Proteome of the human SKM-1 myeloid leukemia cell line (rows 1–461 of 5993)

SKM-1 is a human acute myeloid leukemia cell line that was established after progression from a myelodysplastic syndrome. Its whole-cell proteome was measured by label-free mass spectrometry within a panel of leukemia lines.

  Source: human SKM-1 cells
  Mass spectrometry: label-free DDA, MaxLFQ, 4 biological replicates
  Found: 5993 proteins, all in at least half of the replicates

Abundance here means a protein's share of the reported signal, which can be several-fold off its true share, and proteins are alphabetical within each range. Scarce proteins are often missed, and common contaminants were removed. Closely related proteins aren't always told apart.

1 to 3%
ACTG1 (Actin, cytoplasmic 2) [P63261]; EEF1A1/EEF1A1P5 (Elongation factor 1-alpha 1) [P68104]; ENO1 (Alpha-enolase) [P06733]; H2BC4/H2BC12/H2BC12L/… (Histone H2B type 1-C/E/F/G/I) [P62807]; HSP90AB1 (Heat shock protein HSP 90-beta) [P08238].

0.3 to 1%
ACTN4 (Alpha-actinin-4) [O43707]; ALDOA (Fructose-bisphosphate aldolase A) [P04075]; CALR (Calreticulin) [P27797]; CFL1 (Cofilin-1) [P23528]; CORO1A (Coronin-1A) [P31146]; EEF2 (Elongation factor 2) [P13639]; FASN (Fatty acid synthase) [P49327]; GAPDH (Glyceraldehyde-3-phosphate dehydrogenase) [P04406]; GPI (Glucose-6-phosphate isomerase) [P06744]; H1-2 (Histone H1.2) [P16403]; H2AC18/H2AC20 (Histone H2A type 2-A) [Q6FI13]; H3C15 (Histone H3.2) [Q71DI3].
H4C1 (Histone H4) [P62805]; HNRNPA2B1 (Heterogeneous nuclear ribonucleoproteins A2/B1) [P22626]; HNRNPU (Heterogeneous nuclear ribonucleoprotein U) [Q00839]; HSPA5 (Endoplasmic reticulum chaperone BiP) [P11021]; HSPA8 (Heat shock cognate 71 kDa protein) [P11142]; HSPA9 (Stress-70 protein, mitochondrial) [P38646]; HSPD1 (60 kDa heat shock protein, mitochondrial) [P10809]; LCP1 (Plastin-2) [P13796]; LDHA (L-lactate dehydrogenase A chain) [P00338]; MPO (Myeloperoxidase) [P05164]; MSN (Moesin) [P26038]; MYH9 (Myosin-9) [P35579].
NCL (Nucleolin) [P19338]; NPM1 (Nucleophosmin) [P06748]; P4HB (Protein disulfide-isomerase) [P07237]; PGK1 (Phosphoglycerate kinase 1) [P00558]; PKM (Pyruvate kinase PKM) [P14618]; PPIA (Peptidyl-prolyl cis-trans isomerase A) [P62937]; PRDX1 (Peroxiredoxin-1) [Q06830]; PRKDC (DNA-dependent protein kinase catalytic subunit) [P78527]; S100A8 (Protein S100-A8) [P05109]; S100A9 (Protein S100-A9) [P06702]; TKT (Transketolase) [P29401]; TPM3 (Tropomyosin alpha-3 chain) [P06753].
TUBA1B (Tubulin alpha-1B chain) [P68363]; TUBB (Tubulin beta chain) [P07437].

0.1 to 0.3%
ACLY (ATP-citrate synthase) [P53396]; ACTR3 (Actin-related protein 3) [P61158]; AK2 (Adenylate kinase 2, mitochondrial) [P54819]; ANXA5 (Annexin A5) [P08758]; ANXA6 (Annexin) [E5RK69]; ARHGDIB (Rho GDP-dissociation inhibitor 2) [P52566]; ATIC (Bifunctional purine biosynthesis protein ATIC) [P31939]; ATP5F1A (ATP synthase F(1) complex subunit alpha, mitochondrial) [P25705]; ATP5F1B (ATP synthase F(1) complex subunit beta, mitochondrial) [P06576]; CANX (Calnexin) [P27824]; CAP1 (Adenylyl cyclase-associated protein 1) [Q01518]; CAPG (Macrophage-capping protein) [P40121]; CAT (Catalase) [P04040]; CCT2 (T-complex protein 1 subunit beta) [P78371]; CCT3 (T-complex protein 1 subunit gamma) [P49368]; CCT4 (T-complex protein 1 subunit delta) [P50991]; CCT5 (T-complex protein 1 subunit epsilon) [P48643]; CCT6A (T-complex protein 1 subunit zeta) [P40227]; CCT7 (T-complex protein 1 subunit eta) [Q99832]; CCT8 (T-complex protein 1 subunit theta) [P50990]; CLIC1 (Chloride intracellular channel protein 1) [O00299]; CLTC (Clathrin heavy chain 1) [Q00610]; COTL1 (Coactosin-like protein) [Q14019]; CSE1L (Exportin-2) [P55060]; CYRIB (CYFIP-related Rac1 interactor B) [Q9NUQ9]; DDX21 (Nucleolar RNA helicase 2) [Q9NR30]; DDX39B (Spliceosome RNA helicase DDX39B) [Q13838]; DDX5 (Probable ATP-dependent RNA helicase DDX5) [P17844]; DHX9 (ATP-dependent RNA helicase A) [Q08211].
EEF1B2 (Elongation factor 1-beta) [P24534]; EEF1D (Elongation factor 1-delta) [P29692]; EEF1G (Elongation factor 1-gamma) [P26641]; EIF3A (Eukaryotic translation initiation factor 3 subunit A) [Q14152]; EIF4A1 (Eukaryotic initiation factor 4A-I) [P60842]; EIF4G1 (Eukaryotic translation initiation factor 4 gamma 1) [Q04637]; EPRS1 (Bifunctional glutamate/proline--tRNA ligase) [P07814]; FH (Fumarate hydratase, mitochondrial) [P07954]; FLNA (Filamin-A) [P21333]; GANAB (Neutral alpha-glucosidase AB) [Q14697]; GSN (Gelsolin) [P06396]; H1-5 (Histone H1.5) [P16401]; HLA-A (HLA class I histocompatibility antigen, A alpha chain) [P04439]; HNRNPA1 (Heterogeneous nuclear ribonucleoprotein A1) [P09651]; HNRNPA3 (Heterogeneous nuclear ribonucleoprotein A3) [P51991]; HNRNPC (Heterogeneous nuclear ribonucleoproteins C1/C2) [P07910]; HNRNPD (Heterogeneous nuclear ribonucleoprotein D0) [Q14103]; HNRNPH1 (Heterogeneous nuclear ribonucleoprotein H) [P31943]; HNRNPK (Heterogeneous nuclear ribonucleoprotein K) [P61978]; HNRNPL (Heterogeneous nuclear ribonucleoprotein L) [P14866]; HNRNPM (Heterogeneous nuclear ribonucleoprotein M) [P52272]; HNRNPR (Heterogeneous nuclear ribonucleoprotein R) [O43390]; HSP90AA1 (Heat shock protein HSP 90-alpha) [P07900]; HSP90B1 (Endoplasmin) [P14625]; HSPA1A (Heat shock 70 kDa protein 1A) [V9GZ37]; HSPA4 (Heat shock 70 kDa protein 4) [P34932]; HSPB1 (Heat shock protein beta-1) [P04792]; HSPE1 (10 kDa heat shock protein, mitochondrial) [P61604]; HSPH1 (Heat shock protein 105 kDa) [Q92598].
ILF3 (Interleukin enhancer-binding factor 3) [Q12906]; IMMT (MICOS complex subunit MIC60) [Q16891]; IMPDH2 (Inosine-5'-monophosphate dehydrogenase 2) [P12268]; ITGB2 (Integrin beta-2) [P05107]; KPNB1 (Importin subunit beta-1) [Q14974]; LDHB (L-lactate dehydrogenase B chain) [P07195]; LMNB1 (Lamin-B1) [P20700]; LRPPRC (Leucine-rich PPR motif-containing protein, mitochondrial) [P42704]; LSP1 (Lymphocyte-specific protein 1) [P33241]; MACROH2A1 (Core histone macro-H2A.1) [O75367]; MATR3 (Matrin-3) [A8MXP9]; MCM3 (DNA replication licensing factor MCM3) [P25205]; MCM6 (DNA replication licensing factor MCM6) [Q14566]; MDH2 (Malate dehydrogenase, mitochondrial) [P40926]; MOB4 (MOB-like protein phocein) [Q9Y3A3]; NME2 (Nucleoside diphosphate kinase B) [P22392]; PABPC1 (Polyadenylate-binding protein 1) [P11940]; PAICS (Bifunctional phosphoribosylaminoimidazole carboxylase/phosphoribosylaminoimidazole succinocarboxamide synthetase) [P22234]; PARK7 (Parkinson disease protein 7) [Q99497]; PARP1 (Poly [ADP-ribose] polymerase 1) [P09874]; PCBP1 (Poly(rC)-binding protein 1) [Q15365]; PDIA3 (Protein disulfide-isomerase A3) [P30101]; PDIA6 (Protein disulfide-isomerase A6) [Q15084]; PFN1 (Profilin-1) [P07737]; PGAM1 (Phosphoglycerate mutase 1) [P18669]; PGD (6-phosphogluconate dehydrogenase, decarboxylating) [P52209]; PHB1 (Prohibitin 1) [P35232]; PLEC (Plectin) [Q15149]; PRDX2 (Peroxiredoxin-2) [P32119].
PRDX6 (Peroxiredoxin-6) [P30041]; PTBP1 (Polypyrimidine tract-binding protein 1) [P26599]; RACK1 (Small ribosomal subunit protein RACK1) [P63244]; RAN (GTP-binding nuclear protein Ran) [P62826]; RBBP4 (Histone-binding protein RBBP4) [Q09028]; RPL10A (Large ribosomal subunit protein uL1) [P62906]; RPL11 (Large ribosomal subunit protein uL5) [P62913]; RPL12 (Large ribosomal subunit protein uL11) [P30050]; RPL3 (Large ribosomal subunit protein uL3) [P39023]; RPL4 (Large ribosomal subunit protein uL4) [P36578]; RPL6 (Large ribosomal subunit protein eL6) [Q02878]; RPL7 (Large ribosomal subunit protein uL30) [P18124]; RPL7A (Large ribosomal subunit protein eL8) [P62424]; RPL8 (Large ribosomal subunit protein uL2) [P62917]; RPLP0/RPLP0P6 (Large ribosomal subunit protein uL10) [P05388]; RPLP2 (Large ribosomal subunit protein P2) [P05387]; RPN1 (Dolichyl-diphosphooligosaccharide--protein glycosyltransferase subunit 1) [P04843]; RPS13 (Small ribosomal subunit protein uS15) [P62277]; RPS19 (Small ribosomal subunit protein eS19) [P39019]; RPS2 (Small ribosomal subunit protein uS5) [P15880]; RPS27A (Ubiquitin-ribosomal protein eS31 fusion protein) [P62979]; RPS3 (Small ribosomal subunit protein uS3) [P23396]; RPS3A (Small ribosomal subunit protein eS1) [P61247]; RPS4X (Small ribosomal subunit protein eS4, X isoform) [P62701]; RPS9 (Small ribosomal subunit protein uS4) [P46781]; RPSA (Small ribosomal subunit protein uS2) [P08865]; S100A11 (Protein S100-A11) [P31949]; S100A4 (Protein S100-A4) [P26447]; SAMHD1 (Deoxynucleoside triphosphate triphosphohydrolase SAMHD1) [Q9Y3Z3].
SERBP1 (SERPINE1 mRNA-binding protein 1) [Q8NC51]; SET (Protein SET) [Q01105]; SFPQ (Splicing factor, proline- and glutamine-rich) [P23246]; SLC25A6 (ADP/ATP translocase 3) [P12236]; SND1 (Staphylococcal nuclease domain-containing protein 1) [Q7KZF4]; SPTAN1 (Spectrin alpha chain, non-erythrocytic 1) [Q13813]; SPTBN1 (Spectrin beta chain, non-erythrocytic 1) [Q01082]; STIP1 (Stress-induced-phosphoprotein 1) [P31948]; STMN1 (Stathmin) [P16949]; SYNCRIP (Heterogeneous nuclear ribonucleoprotein Q) [O60506]; TAGLN2 (Transgelin-2) [P37802]; TALDO1 (Transaldolase) [P37837]; TCP1 (T-complex protein 1 subunit alpha) [P17987]; TLN1 (Talin-1) [Q9Y490]; TMSB4X (Thymosin beta-4) [P62328]; TPI1 (Triosephosphate isomerase) [P60174]; TPT1 (Translationally-controlled tumor protein) [P13693]; TUFM (Elongation factor Tu, mitochondrial) [P49411]; UBA1 (Ubiquitin-like modifier-activating enzyme 1) [P22314]; VARS1 (Valine--tRNA ligase) [P26640]; VCP (Transitional endoplasmic reticulum ATPase) [P55072]; WDR1 (WD repeat-containing protein 1) [O75083]; XRCC5 (X-ray repair cross-complementing protein 5) [P13010]; XRCC6 (X-ray repair cross-complementing protein 6) [P12956]; YWHAE (14-3-3 protein epsilon) [P62258]; YWHAG (14-3-3 protein gamma) [P61981]; YWHAZ (14-3-3 protein zeta/delta) [P63104].

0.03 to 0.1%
AARS1 (Alanine--tRNA ligase, cytoplasmic) [P49588]; ABCE1 (ATP-binding cassette sub-family E member 1) [P61221]; ACAT1 (Acetyl-CoA acetyltransferase, mitochondrial) [P24752]; ACO2 (Aconitate hydratase, mitochondrial) [Q99798]; ACTC1/ACTA1 (Actin, alpha cardiac muscle 1) [P68032]; ACTN1 (Alpha-actinin-1) [P12814]; ACTR2 (Actin-related protein 2) [P61160]; ADAR (Double-stranded RNA-specific adenosine deaminase) [P55265]; ADSS2 (Adenylosuccinate synthetase isozyme 2) [P30520]; AHCY (Adenosylhomocysteinase) [P23526]; ALDH18A1 (Delta-1-pyrroline-5-carboxylate synthase) [P54886]; ANP32A (Acidic leucine-rich nuclear phosphoprotein 32 family member A) [P39687]; ANXA11 (Annexin A11) [P50995].
ANXA3 (Annexin A3) [P12429]; APEX1 (DNA repair nuclease/redox regulator APEX1) [P27695]; APRT (Adenine phosphoribosyltransferase) [P07741]; ARF1 (ADP-ribosylation factor 1) [P84077]; ARHGDIA (Rho GDP-dissociation inhibitor 1) [P52565]; ARHGEF2 (Rho guanine nucleotide exchange factor 2) [Q92974]; ARPC1B (Actin-related protein 2/3 complex subunit 1B) [O15143]; ARPC2 (Actin-related protein 2/3 complex subunit 2) [O15144]; ARPC4 (Actin-related protein 2/3 complex subunit 4) [P59998]; ATP1A1 (Sodium/potassium-transporting ATPase subunit alpha-1) [P05023]; B2M (Beta-2-microglobulin) [P61769]; BANF1 (Barrier-to-autointegration factor) [O75531]; C1QBP (Complement component 1 Q subcomponent-binding protein, mitochondrial) [Q07021].
CACYBP (Calcyclin-binding protein) [Q9HB71]; CAD (Multifunctional protein CAD) [P27708]; CALM1 (Calmodulin) [E7EMB3]; CAND1 (Cullin-associated NEDD8-dissociated protein 1) [Q86VP6]; CAPZA1 (F-actin-capping protein subunit alpha-1) [P52907]; CAPZB (F-actin-capping protein subunit beta) [P47756]; CCAR2 (Cell cycle and apoptosis regulator protein 2) [Q8N163]; CDC42 (Cell division control protein 42 homolog) [P60953]; CES1 (Liver carboxylesterase 1) [P23141]; CHCHD3 (MICOS complex subunit MIC19) [Q9NX63]; CLC (Galectin-10) [Q05315]; CNBP (CCHC-type zinc finger nucleic acid binding protein) [P62633]; COPA (Coatomer subunit alpha) [P53621].
COPB1 (Coatomer subunit beta) [P53618]; CORO7 (Coronin-7) [P57737]; COX4I1 (Cytochrome c oxidase subunit 4 isoform 1, mitochondrial) [P13073]; DARS1 (Aspartate--tRNA ligase, cytoplasmic) [P14868]; DDB1 (DNA damage-binding protein 1) [Q16531]; DDT/DDTL (D-dopachrome decarboxylase) [P30046]; DDX1 (ATP-dependent RNA helicase DDX1) [Q92499]; DDX17 (Probable ATP-dependent RNA helicase DDX17) [Q92841]; DDX3X (ATP-dependent RNA helicase DDX3X) [O00571]; DHX15 (ATP-dependent RNA helicase DHX15) [O43143]; DIAPH1 (Protein diaphanous homolog 1) [O60610]; DNAJA1 (DnaJ homolog subfamily A member 1) [P31689]; DOCK2 (Dedicator of cytokinesis protein 2) [Q92608].
DPYSL2 (Dihydropyrimidinase-related protein 2) [Q16555]; DUT (Deoxyuridine 5'-triphosphate nucleotidohydrolase, mitochondrial) [P33316]; DYNC1H1 (Cytoplasmic dynein 1 heavy chain 1) [Q14204]; EFHD2 (EF-hand domain-containing protein D2) [Q96C19]; EFTUD2 (116 kDa U5 small nuclear ribonucleoprotein component) [Q15029]; EIF3B (Eukaryotic translation initiation factor 3 subunit B) [P55884]; EIF3C/EIF3CL (Eukaryotic translation initiation factor 3 subunit C) [Q99613]; EIF3F (Eukaryotic translation initiation factor 3 subunit F) [O00303]; EIF3L (Eukaryotic translation initiation factor 3 subunit L) [Q9Y262]; EIF5A/EIF5AL1 (Eukaryotic translation initiation factor 5A-1) [P63241]; EIF5B (Eukaryotic translation initiation factor 5B) [O60841]; EPB41L2 (Band 4.1-like protein 2) [O43491]; EPB41L3 (Band 4.1-like protein 3) [Q9Y2J2].
ETFA (Electron transfer flavoprotein subunit alpha, mitochondrial) [P13804]; EZR (Ezrin) [P15311]; FABP5 (Fatty acid-binding protein 5) [Q01469]; FARSB (Phenylalanine--tRNA ligase beta subunit) [Q9NSD9]; FBL (rRNA 2'-O-methyltransferase fibrillarin) [P22087]; FEN1 (Flap endonuclease 1) [P39748]; FERMT3 (Fermitin family homolog 3) [Q86UX7]; FKBP4 (Peptidyl-prolyl cis-trans isomerase FKBP4) [Q02790]; FLNB (Filamin-B) [O75369]; FMC1/LUC7L2 (Protein FMC1 homolog) [Q96HJ9]; FUBP1 (Far upstream element-binding protein 1) [Q96AE4]; G3BP1 (Ras GTPase-activating protein-binding protein 1) [Q13283]; G6PD (Glucose-6-phosphate 1-dehydrogenase) [P11413].
GARS1 (Glycine--tRNA ligase) [P41250]; GART (Trifunctional purine biosynthetic protein adenosine-3) [P22102]; GBE1 (1,4-alpha-glucan-branching enzyme) [Q04446]; GCN1 (Stalled ribosome sensor GCN1) [Q92616]; GDI2 (Rab GDP dissociation inhibitor beta) [P50395]; GLUD1 (Glutamate dehydrogenase 1, mitochondrial) [P00367]; GMPS (GMP synthase [glutamine-hydrolyzing]) [P49915]; GNAI2 (Guanine nucleotide-binding protein G(i) subunit alpha-2) [P04899]; GNB1 (Guanine nucleotide-binding protein G(I)/G(S)/G(T) subunit beta-1) [P62873]; GOT2 (Aspartate aminotransferase, mitochondrial) [P00505]; GRPEL1 (GrpE protein homolog 1, mitochondrial) [Q9HAV7]; GSPT1 (Eukaryotic peptide chain release factor GTP-binding subunit ERF3A) [P15170]; GSTO1 (Glutathione S-transferase omega-1) [P78417].
GSTP1 (Glutathione S-transferase P) [P09211]; H1-4 (Histone H1.4) [P10412]; H2AC11/H2AC14/H2AC12/… (Histone H2A type 1) [P0C0S8]; H2AZ2/H2AZ1 (Histone H2A.V) [Q71UI9]; H3C1 (Histone H3.1) [P68431]; HADHA (Trifunctional enzyme subunit alpha, mitochondrial) [P40939]; HCLS1 (Hematopoietic lineage cell-specific protein) [P14317]; HDGF (Hepatoma-derived growth factor) [P51858]; HMGA1 (High mobility group protein HMG-I/HMG-Y) [P17096]; HMGB1/HMGB1P1 (High mobility group protein B1) [P09429]; HMGB2 (High mobility group protein B2) [P26583]; HNRNPA0 (Heterogeneous nuclear ribonucleoprotein A0) [Q13151]; HNRNPAB (Heterogeneous nuclear ribonucleoprotein A/B) [Q99729].
HNRNPDL (Heterogeneous nuclear ribonucleoprotein D-like) [O14979]; HNRNPF (Heterogeneous nuclear ribonucleoprotein F) [P52597]; HYOU1 (Hypoxia up-regulated protein 1) [Q9Y4L1]; IARS1 (Isoleucine--tRNA ligase, cytoplasmic) [P41252]; ICAM3 (Intercellular adhesion molecule 3) [P32942]; IDH2 (Isocitrate dehydrogenase [NADP], mitochondrial) [P48735]; IDH3A (Isocitrate dehydrogenase [NAD] subunit alpha, mitochondrial) [P50213]; IGF2BP1 (Insulin-like growth factor 2 mRNA-binding protein 1) [Q9NZI8]; ILF2 (Interleukin enhancer-binding factor 2) [Q12905]; IPO5 (Importin-5) [O00410]; IQGAP1 (Ras GTPase-activating-like protein IQGAP1) [P46940]; ITGAM (Integrin alpha-M) [P11215]; KARS1 (Lysine--tRNA ligase) [Q15046].
KHDRBS1 (KH domain-containing, RNA-binding, signal transduction-associated protein 1) [Q07666]; KHSRP (Far upstream element-binding protein 2) [Q92945]; KPNA2 (Importin subunit alpha-1) [P52292]; LAP3 (Cytosol aminopeptidase) [P28838]; LARS1 (Leucine--tRNA ligase, cytoplasmic) [Q9P2J5]; LBR (Delta(14)-sterol reductase LBR) [Q14739]; LRRC59 (Leucine-rich repeat-containing protein 59) [Q96AG4]; LRRFIP1 (Leucine-rich repeat flightless-interacting protein 1) [Q32MZ4]; MAN2B1 (Lysosomal alpha-mannosidase) [O00754]; MAT2A (S-adenosylmethionine synthase isoform type-2) [P31153]; MCM2 (DNA replication licensing factor MCM2) [P49736]; MCM4 (DNA replication licensing factor MCM4) [P33991]; MCM5 (DNA replication licensing factor MCM5) [P33992].
MCM7 (DNA replication licensing factor MCM7) [P33993]; MDH1 (Malate dehydrogenase, cytoplasmic) [P40925]; MIF (Macrophage migration inhibitory factor) [P14174]; MKI67 (Proliferation marker protein Ki-67) [P46013]; MTHFD1 (C-1-tetrahydrofolate synthase, cytoplasmic) [P11586]; MTPN (Myotrophin) [P58546]; MYL6 (Myosin light polypeptide 6) [P60660]; MYO1F (Unconventional myosin-If) [O00160]; MYO1G (Unconventional myosin-Ig) [B0I1T2]; NAA15 (N-alpha-acetyltransferase 15, NatA auxiliary subunit) [Q9BXJ9]; NASP (Nuclear autoantigenic sperm protein) [P49321]; NOLC1 (Nucleolar and coiled-body phosphoprotein 1) [Q14978]; NONO (Non-POU domain-containing octamer-binding protein) [Q15233].
NOP56 (Nucleolar protein 56) [O00567]; NUDC (Nuclear migration protein nudC) [Q9Y266]; NUMA1 (Nuclear mitotic apparatus protein 1) [Q14980]; OLA1 (Obg-like ATPase 1) [Q9NTK5]; PA2G4 (Proliferation-associated protein 2G4) [Q9UQ80]; PAK2 (Serine/threonine-protein kinase PAK 2) [Q13177]; PCNA (Proliferating cell nuclear antigen) [P12004]; PDCD6IP (Programmed cell death 6-interacting protein) [Q8WUM4]; PDIA4 (Protein disulfide-isomerase A4) [P13667]; PEBP1 (Phosphatidylethanolamine-binding protein 1) [P30086]; PGM2 (Phosphopentomutase) [Q96G03]; PHB2 (Prohibitin-2) [Q99623]; PHGDH (D-3-phosphoglycerate dehydrogenase) [O43175].
PPA1 (Inorganic pyrophosphatase) [Q15181]; PPIB (Peptidyl-prolyl cis-trans isomerase B) [P23284]; PPP1CA (Serine/threonine-protein phosphatase PP1-alpha catalytic subunit) [P62136]; PPP2R1A (Serine/threonine-protein phosphatase 2A 65 kDa regulatory subunit A alpha isoform) [P30153]; PRDX3 (Thioredoxin-dependent peroxide reductase, mitochondrial) [P30048]; PRDX5 (Peroxiredoxin-5, mitochondrial) [P30044]; PRPF19 (Pre-mRNA-processing factor 19) [Q9UMS4]; PRPF8 (Pre-mRNA-processing-splicing factor 8) [Q6P2Q9]; PRRC2C (Protein PRRC2C) [Q9Y520]; PRTN3 (Myeloblastin) [P24158]; PSMA5 (Proteasome subunit alpha type-5) [P28066]; PSMD1 (26S proteasome non-ATPase regulatory subunit 1) [Q99460]; PSMD11 (26S proteasome non-ATPase regulatory subunit 11) [O00231].
PSMD2 (26S proteasome non-ATPase regulatory subunit 2) [Q13200]; PTGES3 (Prostaglandin E synthase 3) [Q15185]; PTMA (Prothymosin alpha) [P06454]; PTPN6 (Tyrosine-protein phosphatase non-receptor type 6) [P29350]; PTPRC (Receptor-type tyrosine-protein phosphatase C) [P08575]; PYCARD (Apoptosis-associated speck-like protein containing a CARD) [Q9ULZ3]; PYGL (Glycogen phosphorylase, liver form) [P06737]; QARS1 (Glutamine--tRNA ligase) [P47897]; RAB11A (Ras-related protein Rab-11A) [P62491]; RAB1A (Ras-related protein Rab-1A) [P62820]; RAB7A (Ras-related protein Rab-7a) [P51149]; RAC2 (Ras-related C3 botulinum toxin substrate 2) [P15153]; RANBP1 (Ran-specific GTPase-activating protein) [P43487].
RANBP2 (E3 SUMO-protein ligase RanBP2) [P49792]; RANGAP1 (Ran GTPase-activating protein 1) [P46060]; RARS1 (Arginine--tRNA ligase, cytoplasmic) [P54136]; RBBP7 (Histone-binding protein RBBP7) [Q16576]; RBMX (RNA-binding motif protein, X chromosome) [P38159]; RCC2 (Protein RCC2) [Q9P258]; RHOA (Transforming protein RhoA) [P61586]; RNH1 (Ribonuclease inhibitor) [P13489]; RNPEP (Aminopeptidase B) [Q9H4A4]; RPL10 (Large ribosomal subunit protein uL16) [P27635]; RPL13 (Large ribosomal subunit protein eL13) [P26373]; RPL13A (Large ribosomal subunit protein uL13) [P40429]; RPL14 (Large ribosomal subunit protein eL14) [P50914].
RPL15 (Large ribosomal subunit protein eL15) [P61313]; RPL17 (Large ribosomal subunit protein uL22) [P18621]; RPL18 (Large ribosomal subunit protein eL18) [Q07020]; RPL18A (Large ribosomal subunit protein eL20) [Q02543]; RPL19 (Large ribosomal subunit protein eL19) [P84098]; RPL23 (Large ribosomal subunit protein uL14) [P62829]; RPL23A (Large ribosomal subunit protein uL23) [P62750]; RPL24 (Large ribosomal subunit protein eL24) [P83731]; RPL26 (Large ribosomal subunit protein uL24) [P61254]; RPL27A (Large ribosomal subunit protein uL15) [P46776]; RPL28 (Large ribosomal subunit protein eL28) [P46779]; RPL31 (Large ribosomal subunit protein eL31) [P62899]; RPL5 (Large ribosomal subunit protein uL18) [P46777].
RPL9 (Large ribosomal subunit protein uL6) [P32969]; RPN2 (Dolichyl-diphosphooligosaccharide--protein glycosyltransferase subunit 2) [P04844]; RPS10-NUDT3 (Small ribosomal subunit protein eS10) [S4R435]; RPS11 (Small ribosomal subunit protein uS17) [P62280]; RPS12 (Small ribosomal subunit protein eS12) [P25398]; RPS14 (Small ribosomal subunit protein uS11) [P62263]; RPS15A (Small ribosomal subunit protein uS8) [P62244]; RPS16 (Small ribosomal subunit protein uS9) [P62249]; RPS17 (Small ribosomal subunit protein eS17) [P08708]; RPS18 (Small ribosomal subunit protein uS13) [P62269]; RPS20 (Small ribosomal subunit protein uS10) [P60866]; RPS21 (Small ribosomal subunit protein eS21) [P63220]; RPS23 (Small ribosomal subunit protein uS12) [P62266].
RPS25 (Small ribosomal subunit protein eS25) [P62851]; RPS27 (Small ribosomal subunit protein eS27) [P42677]; RPS5 (Small ribosomal subunit protein uS7) [P46782]; RPS6 (Small ribosomal subunit protein eS6) [P62753]; RPS7 (Small ribosomal subunit protein eS7) [P62081]; RPS8 (Small ribosomal subunit protein eS8) [P62241]; RSL1D1 (Ribosomal L1 domain-containing protein 1) [O76021]; RUVBL1 (RuvB-like 1) [Q9Y265]; S100A6 (Protein S100-A6) [P06703]; SERPINB1 (Leukocyte elastase inhibitor) [P30740]; SF3A1 (Splicing factor 3A subunit 1) [Q15459]; SF3B1 (Splicing factor 3B subunit 1) [O75533]; SF3B2 (Splicing factor 3B subunit 2) [Q13435].
SF3B3 (Splicing factor 3B subunit 3) [Q15393]; SH3BGRL3 (SH3 domain-binding glutamic acid-rich-like protein 3) [Q9H299]; SHMT2 (Serine hydroxymethyltransferase, mitochondrial) [P34897]; SLC3A2 (Amino acid transporter heavy chain SLC3A2) [P08195]; SNRNP200 (U5 small nuclear ribonucleoprotein 200 kDa helicase) [O75643]; SOD1 (Superoxide dismutase [Cu-Zn]) [P00441]; SQOR (Sulfide:quinone oxidoreductase, mitochondrial) [Q9Y6N5]; SRSF1 (Serine/arginine-rich splicing factor 1) [Q07955]; SRSF3 (Serine/arginine-rich splicing factor 3) [P84103]; SRSF6 (Serine/arginine-rich splicing factor 6) [Q13247]; SRSF7 (Serine/arginine-rich splicing factor 7) [Q16629]; SSB (Lupus La protein) [P05455]; ST13/ST13P5 (Hsc70-interacting protein) [P50502].
THRAP3 (Thyroid hormone receptor-associated protein 3) [Q9Y2W1]; TOP1 (DNA topoisomerase 1) [P11387]; TOP2A (DNA topoisomerase 2-alpha) [P11388]; TOP2B (DNA topoisomerase 2-beta) [Q02880]; TPP2 (Tripeptidyl-peptidase 2) [P29144]; TPR (Nucleoprotein TPR) [P12270]; TRAP1 (Heat shock protein 75 kDa, mitochondrial) [Q12931]; TRIM28 (Transcription intermediary factor 1-beta) [Q13263]; TTLL12 (Tubulin--tyrosine ligase-like protein 12) [Q14166]; TUBB4B (Tubulin beta-4B chain) [P68371]; TWF2 (Twinfilin-2) [Q6IBS0]; TXN (Thioredoxin) [P10599]; TXNDC5 (Thioredoxin domain-containing protein 5) [Q8NBS9].
UBE2L3 (Ubiquitin-conjugating enzyme E2 L3) [P68036]; UCHL1 (Ubiquitin carboxyl-terminal hydrolase isozyme L1) [P09936]; UQCRC2 (Cytochrome b-c1 complex subunit 2, mitochondrial) [P22695]; VAMP8 (Vesicle-associated membrane protein 8) [Q9BV40]; VCL (Vinculin) [P18206]; VDAC1 (Non-selective voltage-gated ion channel VDAC1) [P21796]; VDAC2 (Non-selective voltage-gated ion channel VDAC2) [P45880]; VPS35 (Vacuolar protein sorting-associated protein 35) [Q96QK1]; XPO1 (Exportin-1) [O14980]; YARS1 (Tyrosine--tRNA ligase, cytoplasmic) [P54577]; YBX1 (Y-box-binding protein 1) [P67809]; YWHAB (14-3-3 protein beta/alpha) [P31946]; YWHAH (14-3-3 protein eta) [Q04917].
YWHAQ (14-3-3 protein theta) [P27348]; ZYX (Zyxin) [Q15942].

The calprotectin subunits S100A8 and S100A9 and myeloperoxidase rank among the abundant proteins, which marks these cells as myelomonocytic.